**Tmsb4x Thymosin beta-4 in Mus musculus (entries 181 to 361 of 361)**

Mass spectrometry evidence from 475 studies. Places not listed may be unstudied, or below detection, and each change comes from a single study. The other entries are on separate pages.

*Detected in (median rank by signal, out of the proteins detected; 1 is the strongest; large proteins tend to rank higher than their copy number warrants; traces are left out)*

bone marrow pro/pre-B cells: no. 1500 of 4200 (1 study)
heart infarct border zone: no. 1300 of 2900 (1 study)
motor cortex: no. 1100 of 2100 (1 study)
forearm bone: no. 1900 of 6400 (1 study)
pelvis: no. 1900 of 6100 (1 study)
intestinal crypts: no. 1600 of 4100 (1 study)
cortical neurons: no. 1700 of 4800 (6 studies, 56 to 1800)
muscle satellite cells: no. 1300 of 2700 (1 study)
embryonic stem cells: no. 1900 of 5600 (9 studies, middle half 740 to 2900)
dorsal root ganglion macrophages: no. 1100 of 1900 (1 study)
MIN6 cells: no. 1400 of 3000 (1 study)
lung tumor: no. 1800 of 4400 (1 study)
urine: no. 1200 of 2000 (1 study)
bone marrow neutrophils: no. 1700 of 4000 (3 studies, 15 to 2100)
calvaria: no. 1900 of 4600 (1 study)
mammary xenograft tumor (Homo sapiens with Mus musculus): no. 2600 of 8100 (1 study)
kidney glomerulus: no. 2900 of 8800 (1 study)
frontal cortex: no. 2000 of 4000 (2 studies, 35 to 4100)
cultured hippocampal neurons: no. 2200 of 4400 (1 study)
neural retina: no. 2400 of 5300 (1 study)
BMA3.1A7 cells: no. 2600 of 5500 (1 study)
rectus femoris muscle: no. 1900 of 2700 (1 study)
mast cells: no. 3000 of 6600 (1 study)
induced regulatory T cells: no. 2400 of 3800 (1 study)
hippocampal graft (Homo sapiens with Mus musculus): no. 3400 of 7600 (1 study)
sperm: no. 2600 of 4200 (3 studies, 1100 to 3200)
cortical astrocytes: no. 3300 of 6500 (1 study)
round spermatids: no. 3700 of 7000 (1 study)
E0771 cells: no. 3400 of 6000 (1 study)
colon (Mus musculus with Citrobacter rodentium): no. 3200 of 4700 (1 study)
testis: no. 4000 of 7200 (4 studies, 1800 to 7300)
adipose tissue: no. 3800 of 6500 (1 study)
subcutaneous adipose tissue: no. 3900 of 6200 (2 studies, 2100 to 5700)
Th2 cells: no. 4300 of 7100 (1 study)
visceral adipose tissue: no. 5000 of 8700 (1 study)
spermatocytes: no. 4600 of 7000 (1 study)

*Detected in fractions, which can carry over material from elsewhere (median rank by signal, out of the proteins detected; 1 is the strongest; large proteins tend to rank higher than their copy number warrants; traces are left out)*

cytotoxic T cells, culture medium: no. 6 of 1000 (1 study)
iKras PDAC cells, OOPS organic phase: no. 18 of 2600 (1 study)
pancreas, peptide fraction (molecular weight cut-off filtrate): no. 12 of 510 (1 study)
bone marrow neutrophils, neutrophil extracellular traps: no. 43 of 4600 (1 study)
bone marrow, cytoplasm: no. 71 of 7300 (1 study)
inferior colliculus, synaptosome-enriched P2 fraction: no. 65 of 4700 (1 study)
bone marrow neutrophils, neutrophil extracellular traps (Mus musculus with SFTS virus): no. 72 of 4200 (1 study)
RAW264.7 cells, extracellular vesicles: no. 35 of 930 (1 study)
blood plasma, VLDL: no. 19 of 170 (1 study)
brain, peptide fraction (molecular weight cut-off filtrate): no. 61 of 630 (1 study)
brain, mitochondrial-derived vesicles: no. 53 of 330 (1 study)
hepatic stellate cells, cytosol: no. 170 of 3100 (1 study)
cytotoxic T cells, extracellular vesicles: no. 130 of 1500 (1 study)
gonadal white adipocytes, culture medium: no. 430 of 6900 (1 study)
dental epithelium, nucleus: no. 240 of 2000 (1 study)
heart, membranes: no. 340 of 2700 (1 study)
dental epithelium, cytoplasm: no. 210 of 790 (1 study)
cortical neurons, axons: no. 260 of 1100 (1 study)
mesothelial cells, cytosol: no. 410 of 2600 (1 study)
cortical cultures, culture medium (Mus musculus with Human alphaherpesvirus 1): no. 450 of 2600 (1 study)
9091 pancreatic cancer cells, culture medium: no. 520 of 2700 (1 study)
hippocampus, synaptosomes: no. 730 of 5000 (3 studies, 130 to 1700)
8661 pancreatic cancer cells, culture medium: no. 660 of 2600 (1 study)
brain, synaptoneurosomes: no. 840 of 4300 (1 study)
cortical cultures, culture medium: no. 640 of 2500 (1 study)
bone marrow, membranes: no. 1200 of 8500 (1 study)
small intestinal epithelial cells, cytosol: no. 940 of 4900 (1 study)
cerebral cortex, synaptoneurosomes: no. 1500 of 8600 (1 study)
spinal cord, insoluble fraction: no. 1100 of 3800 (1 study)
striatum, synaptosomes: no. 2100 of 7800 (1 study)

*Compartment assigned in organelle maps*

cytosol: E14TG2a cells

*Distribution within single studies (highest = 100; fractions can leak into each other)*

right ventricle 100, left ventricle 64, right atrium 54, left atrium 31
spleen 100, telencephalon 41, lung 24, cerebellum 24, down to skeletal muscle 11
spleen 100, lung 40, thymus 4
microglia 100, BV-2 cells 36, cultured microglia 24
brain 100, kidney 28, liver 15
lung 100, small intestine 65, gonadal adipose tissue 54, subcutaneous white adipose tissue 53, down to skeletal muscle 20
dorsal root ganglion 100, sciatic nerve 51, dorsal spinal cord 9, paw skin 8
septum 100, hippocampus 44, striatum 43, frontal cortex 25, down to cerebellum 10

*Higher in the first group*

rapamycin vs no rapamycin, both with anti-IgM + anti-CD40 + IL-4 — primary B cells from mouse lymph nodes, activated in culture — 2x (n=3)
activated vs naive — primary B cells from mouse lymph nodes — 3x (n=3)
mTOR inhibitor (2 days) vs normal E4.5 — single pre-implantation mouse embryos — 2.2x (n=5)
mTOR inhibitor (5 days) vs normal E4.5 — single pre-implantation mouse embryos — 2.9x (n=4)
adenine-induced chronic kidney disease vs control diet, both vehicle-treated — tibial bone marrow of adult male C57BL/6JCrl mice — 1.8x (n=5)
Compound 27 Elovl1 inhibitor (5 days) vs vehicle — cytoplasmic fraction of bone marrow cells from INR leukemic mice co-cultured with bone marrow endothelial cells — 1.5x (n=3)
LPS and IFN-gamma (M1-like) vs IL-4 (M2-like) polarisation — bone marrow-derived macrophages from C57BL/6 mice differentiated in culture with M-CSF — 2.4x (n=3)
PGN4.9 nanoadjuvant vs no nanoadjuvant, in IL-4-polarised macrophages — bone marrow-derived macrophages from C57BL/6 mice differentiated in culture with M-CSF — 3x (n=3)
Lamp2a knockout vs wild type — cortex and hippocampus of mouse brain — 1.7x (n=3)
4 weeks vs 1 week of age — brain of C57BL/6J mice — 4.5x (n=9)
lysolecithin lesion at 7 dpi vs no injection — corpus callosum of mice — 1.6x (n=4)
lysolecithin lesion at 14 dpi vs no injection — corpus callosum of mice — 1.7x (n=5)
Hpb infection (day 14) vs naive, in mast cell ST2 cKO mice — duodenum of adult MCPT5Cre x ST2f/f mast cell ST2 conditional knockout mice — 1.8x (n=4)
50 nM rapamycin (40 h) vs DMSO in Elp3 knockout cells — mouse EPP2 pancreatic cancer cells with doxycycline-induced Cas9 — 2.1x (n=5)
TGFB1 vs untreated, in wild-type hepatocytes — conditioned medium (secretome) of cultured wild-type mouse hepatocytes — 3.4x (n=4)
day 4 neutrophils vs day 0 progenitors, control cells — neutrophils differentiated from mouse Hoxb8 cells for 4 days vs mouse Hoxb8 cell-derived progenitors, before differentiation — 3.5x (n=3)
LPS (6 h) vs untreated — immortalized mouse macrophages (wild type) — 3x (n=3)
LPS (24 h) vs untreated — immortalized mouse macrophages (wild type) — 3.7x (n=3)
LPS (6 h) vs untreated, in MARCKS knockout cells — immortalized mouse macrophages with CRISPR MARCKS knockout — 2.8x (n=3)
LPS (24 h) vs untreated, in MARCKS knockout cells — immortalized mouse macrophages with CRISPR MARCKS knockout — 2.7x (n=3)
30% caloric restriction vs ad libitum feeding, both with vehicle — kidney of adult male C57Bl6 mice — 2.9x (n=5)
liver-specific Uox knockout vs control — kidney of mice with hepatocyte-specific Uox deletion and control mice — 2.6x (n=6)
ethanol vs untreated, in Bbs4 knockout cells — mouse kidney medullary (KM) cells — 2.1x (n=3)
hepatocyte Tsc1 knockout vs wild type — livers of adult female mice after 24 h fasting — 1.4x (n=4)
hepatocyte Tsc1 knockout with RagA GTP vs wild type — livers of adult female mice after 24 h fasting — 2.5x (n=4)
high-fat diet vs regular chow diet, 3 months — liver of Ldlr-deficient mice — 2.7x (n=6)
high-fat diet vs regular chow diet, 6 months — liver of Ldlr-deficient mice — 3.7x (n=6)
old (19-21 months) vs young adult (3-4 months) — liver of mice — 2.7x (n=5)
high-fat diet vs normal chow diet — liver of mice — 1.6x (n=8)
Neisseria OMVs (50 µg/mL, 24 h) vs PBS — mouse macrophages in culture — 3.2x (n=3)
p38a deletion (4-hydroxytamoxifen) vs ethanol vehicle — mouse mammary tumour cells with a conditional p38a (Mapk14) allele, SILAC-labelled cultures — 2.3x (n=7)
monocytic MDSC vs TAM — purified monocytic myeloid-derived suppressor cells differentiated ex vivo from bone marrow of C57BL/6 mice vs ex vivo differentiated bone marrow-derived myeloid cells of C57BL/6 mice cultured in B16F0-MCSF conditioned medium — 6.7x (n=3)
anoxia vs normoxia, both in stiff collagen matrix — NIH 3T3 mouse fibroblasts embedded in 3D collagen type I matrices — 2x (n=3)
postnatal day 5 vs day 2 — oocytes isolated from mouse ovaries — 1.7x (n=6)
cerulein-induced acute pancreatitis vs sham — pancreas of mice — 2.7x (n=6)
rd10 retinal degeneration vs wild type — retinas of young adult C57BL/6J mice raised in the dark until P28 then in cyclic light — 1.5x (n=6)
round spermatids vs late diplotene spermatocytes — sorted male germ cells from mouse testis — 3.3x (n=3)
early diplotene vs late pachytene spermatocytes — sorted male germ cells from mouse testis — 1.7x (n=3)
proximal tubule megalin deletion vs Cre-negative control, before cardiac arrest and CPR — 24 h urine collections from adult LRP2(fl/fl);apoE-Cre mice — 4.4x (n=2)

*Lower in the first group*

trametinib plus nintedanib (3 days) vs untreated — secreted proteins in concentrated culture supernatant of mouse 9091 pancreatic cancer cells — 1.8x (n=3)
LPS + IL-4 stimulation vs naive — primary B cells from mouse lymph nodes, activated in culture — 6.1x (n=3)
LPS and IL-4 (24 h) vs naive — CD19+ B cells sorted from lymph nodes of adult C57BL/6 mice — 6.1x (n=3)
TLR9 ligand added vs none, in Rock1 knockout B cells stimulated with anti-IgM and anti-CD40 — splenic CD23+ B cells from mice, purified and stimulated in vitro — 1.5x (n=4)
anti-CD40 (40 h) vs naive — B cells purified from lymph nodes of adult C57BL/6 mice — 2.3x (n=3)
anti-CD40 + IL-4 (40 h) vs naive — B cells purified from lymph nodes of adult C57BL/6 mice — 4.8x (n=3)
anti-IgM + anti-CD40 + IL-4 (40 h) vs naive — B cells purified from lymph nodes of adult C57BL/6 mice — 4.1x (n=3)
anti-IgM + IL-4 (40 h) vs naive — B cells purified from lymph nodes of adult C57BL/6 mice — 7.4x (n=3)
FOXO inhibitor vs none, both under mTOR inhibitor for 2 days — single pre-implantation mouse embryos — 1.7x (n=5)
LPS (48 h) vs unchallenged, mannose receptor knockout mice — bronchoalveolar lavage fluid of mice — 1.5x
insulin (10 nM, 6 h) vs untreated — conditioned serum-free medium of differentiated C2C12 myotubes — 3.2x (n=5)
CD3/CD28 activation for 24 h vs non-stimulated, empty vector — primary CD4+ T cells from mice transduced with an empty vector — 3.4x (n=4)
CD3/CD28 activation for 48 h vs non-stimulated, empty vector — primary CD4+ T cells from mice transduced with an empty vector — 2.6x (n=4)
CD3/CD28 stimulation for 48 h vs not stimulated, Foxk1 knockout — CD8+ T cells from wild-type mice — 18x (n=4)
CYLD-deficient vs wild-type, day 3 of reprogramming — mouse embryonic fibroblasts and early iPSC colonies during reprogramming with Yamanaka factors — 2.8x (n=3)
CYLD-deficient vs wild-type, day 4 of reprogramming — mouse embryonic fibroblasts and early iPSC colonies during reprogramming with Yamanaka factors — 2.5x (n=3)
2i + LIF medium vs serum + LIF medium — 46C mouse embryonic stem cells — 3.5x (n=2)
hypoxia (10% O2) 24 h vs normoxia — mouse HL-1 cardiomyocyte cells — 2.6x (n=3)
hypoxia (10% O2) 48 h vs normoxia — mouse HL-1 cardiomyocyte cells — 2.7x (n=3)
differentiated enterocyte-like state (Wnt inhibition with IWP-2) vs crypt-like state (Wnt stimulation with CHIR99021) — mini-gut organoids grown from mouse Lgr5+ intestinal stem cells in Matrigel — 1.7x (n=3)
differentiated (Wnt inhibition, IWP-2) vs crypt-like (Wnt stimulation, CHIR99021) — mini-gut organoids grown in Matrigel from mouse Lgr5+ intestinal stem cells — 1.7x (n=3)
4 weeks vs 1 week of age — kidney of C57BL/6J mice — 2.3x (n=10)
postnatal day 30 vs postnatal day 1, wild type — whole lenses of postnatal day 30 C57BL/6J mice vs whole lenses of postnatal day 1 C57BL/6J mice — 1.9x (n=3)
alectinib vs DMSO — mouse lung tumor-derived cells expressing Eml4-Alk variant 1 — quantified only in V1 DMSO (n=4)
poly(I:C) (10 µg/ml, 24 h) vs untrained — macrophages differentiated in culture from mouse Hoxb8 progenitors with M-CSF — 2.7x (n=4)
osmotic stress (sucrose 450 mosm/L, 24 h) vs control medium, both Bpgm knockdown — mouse embryonic fibroblast (MEF) cells — 2.8x (n=5)
APP NL-G-F knock-in vs wild type, 6 months old — CD11b-positive microglia isolated from cerebrum of mice — 3.9x (n=3)
24 h activation with anti-CD3/CD28 vs resting, young mice — naive CD4+ T cells purified from spleens of mice — 2.3x (n=3)
Erk1 R84H vs wild-type Erk1, day 1 — NIH3T3 mouse fibroblast stable clones expressing human Erk1 — 2x (n=3)
cligosiban vs vehicle gel, both with imiquimod — back skin of adult mice — 2.3x (n=6)
fluvastatin pre-treatment vs none, both LPS + IL-4 in normal medium — splenic B cells from adult C57BL/6J mice — 2.3x (n=4)
activated (CD11a-positive) vs control (CD11a-negative) CD4+ T cells, in P2rx7 knockout mice — flow-sorted splenic CD4+ T cells from Plasmodium chabaudi-infected mice at day 6 of infection — 1.8x (n=3)
R6/2 vs non-carrier, both with astrocyte-targeted ZFP — striatum of mice — 1.8x (n=3)

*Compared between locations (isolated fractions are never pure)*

CD11b-high vs CD11b-low precursors, both from control mice — Mus musculus bone marrow monocytes — 2.3x higher (n=4)
secretory progenitors and deep crypt secretory cells vs stem cells — Mus musculus — 2x lower (n=3)
distal vs proximal colon epithelium — Mus musculus — 2.2x lower (n=4)
dorsal spinal cord vs dorsal root ganglia — Mus musculus — 9.4x lower (n=6)
hippocampus vs cerebral cortex — Mus musculus — 1.6x higher (n=16)
kidney vs brain — Mus musculus — 3.6x lower (n=2)
abscess vs cortex, 4 days post infection — Mus musculus — 5.5x higher (n=3)
left atrium vs left ventricle — heart tissue of mice — 2x lower (n=3)
liver vs brain — Mus musculus — 6.7x lower (n=2)
lung vs kidney — Mus musculus — quantified only in lung (n=3)
pDC vs cDC1 — Mus musculus — 12x lower (n=4)
pDC vs cDC2 — Mus musculus — 3.9x higher (n=4)
preCFU-E vs preMegE, both wild type — Mus musculus — 1.8x lower (n=3)
right atrium vs right ventricle — heart tissue of mice — 1.9x lower (n=3)
epithelial cell-enriched fraction vs whole jejunum tissue — Mus musculus — 1.7x lower (n=9)
thymus vs spleen — Mus musculus — 29x lower (n=3)

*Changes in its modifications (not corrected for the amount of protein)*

S37 phosphorylation (P20065): quizartinib (24 h) vs untreated — mouse Ba/F3 cells expressing FLT3-ITD with the insertion in the juxtamembrane domain — 2x higher (n=4)
S8 phosphorylation (P20065): JAK2 V617F vs wild-type JAK2, both untreated — mouse Ba/F3 pro-B cells expressing JAK2 — 2.9x lower (n=4)
S8 phosphorylation (P20065): 32 °C vs 37 °C, both in 350 mOsm/l medium — quiescent primary lung fibroblasts from mice, grown to confluence in culture — 1.9x higher (n=2)
S8 phosphorylation (P20065): full-length Fgfr2 overexpression vs GFP — mouse NMuMG mammary epithelial cells stably expressing the indicated construct — 1.9x higher (n=4)
S8 phosphorylation (P20065): Fgfr2 lacking exon 18 overexpression vs GFP — mouse NMuMG mammary epithelial cells stably expressing the indicated construct — 2.4x higher (n=4)
T29 phosphorylation (P20065): TrkC D240A;D242A knock-in vs wild type — cortex of 4-6 week-old mice — 1.6x higher (n=4)
T29 phosphorylation (P20065): high KCl (56 mM, 5 min) vs low KCl (5.6 mM, 5 min) — cultured hippocampal neurons from mouse embryos (DIV21) — 3.8x higher (n=4)
T29 phosphorylation (P20065): pilocarpine-induced status epilepticus vs mock treatment, both 4 h after, diazepam given to both — hippocampus of adult male C57BL/6N mice — 1.7x lower (n=4)
T29 phosphorylation (P20065): 32 °C vs 37 °C, both in 350 mOsm/l medium — quiescent primary lung fibroblasts from mice, grown to confluence in culture — 1.6x lower (n=2)
T29 phosphorylation (P20065): full-length Fgfr2 overexpression vs GFP — mouse NMuMG mammary epithelial cells stably expressing the indicated construct — 3x higher (n=4)
T29 phosphorylation (P20065): Fgfr2 lacking exon 18 overexpression vs GFP — mouse NMuMG mammary epithelial cells stably expressing the indicated construct — 5.6x higher (n=4)
T29 phosphorylation (P20065): Fgfr2 lacking exon 18 vs full-length Fgfr2 — mouse NMuMG mammary epithelial cells stably expressing the indicated construct — 1.8x higher (n=4)
T29 phosphorylation (P20065): Fgfr2 lacking exon 18 fused to Bicc1 vs full-length Fgfr2 fused to Bicc1 — mouse NMuMG mammary epithelial cells stably expressing the indicated construct — 1.6x higher (n=3)
T40 phosphorylation (P20065): JAK2 V617F vs wild-type JAK2, both untreated — mouse Ba/F3 pro-B cells expressing JAK2 — 2.9x lower (n=4)
T40 phosphorylation (P20065): ruxolitinib and EPO vs EPO alone, wild-type JAK2 — mouse Ba/F3 pro-B cells expressing JAK2 — 1.8x lower (n=4)
T40 phosphorylation (P20065): quizartinib (24 h) vs untreated — mouse Ba/F3 cells expressing FLT3-ITD with the insertion in the juxtamembrane domain — 1.8x higher (n=4)
T40 phosphorylation (P20065): high KCl (56 mM, 5 min) vs low KCl (5.6 mM, 5 min) — cultured hippocampal neurons from mouse embryos (DIV21) — 2.6x higher (n=4)
T40 phosphorylation (P20065): pilocarpine-induced status epilepticus vs mock treatment, both 4 h after, diazepam given to both — hippocampus of adult male C57BL/6N mice — 1.4x lower (n=4)